# Bacillus subtilis cysS (Cysteine--tRNA ligase)

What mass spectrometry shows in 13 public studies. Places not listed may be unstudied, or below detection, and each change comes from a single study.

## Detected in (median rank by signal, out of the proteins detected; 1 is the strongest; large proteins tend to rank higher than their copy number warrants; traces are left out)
spores and germinating cells; #170 of 1500 (1 study)
spores; #210 of 1500 (2 studies, 170 to 240)
pellicle biofilm; #270 of 2500 (1 study)
cultured cells; #290 of 1600 (9 studies, middle half 230 to 380)

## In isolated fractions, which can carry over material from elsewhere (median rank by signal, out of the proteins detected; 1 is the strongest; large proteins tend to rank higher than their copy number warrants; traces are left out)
cultured cells, soluble fraction; #230 of 1700 (1 study)